== Arabidopsis thaliana D-aminoacyl-tRNA deacylase (GEK1) ==

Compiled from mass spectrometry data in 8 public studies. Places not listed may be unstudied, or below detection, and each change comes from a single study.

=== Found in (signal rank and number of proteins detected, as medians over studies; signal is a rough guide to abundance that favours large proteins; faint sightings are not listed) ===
cell suspension culture  no. 2000 of 4800 (1 study)
cultured cells  no. 2000 of 3500 (1 study)
seedling  no. 2800 of 4900 (3 studies, 2500 to 3000)
whole plant  no. 4600 of 7700 (2 studies, 3100 to 6100)

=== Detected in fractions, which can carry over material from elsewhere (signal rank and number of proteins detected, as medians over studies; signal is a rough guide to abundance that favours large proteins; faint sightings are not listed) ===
cell suspension culture, soluble fraction  no. 1100 of 6000 (1 study)